ARO3 – Phospho-2-dehydro-3-deoxyheptonate aldolase in Candida albicans [A0A1D8PGI8]

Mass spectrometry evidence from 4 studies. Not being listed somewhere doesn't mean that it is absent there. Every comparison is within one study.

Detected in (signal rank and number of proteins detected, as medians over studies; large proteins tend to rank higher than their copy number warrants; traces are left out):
- cultured cells; #250 of 3600 (3 studies, 230 to 420)
- bone marrow-derived macrophages (Mus musculus with Candida albicans); #1300 of 9300 (1 study)

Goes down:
- Candida albicans cells; gid5 deletion vs wild type: 1.6x (n=3)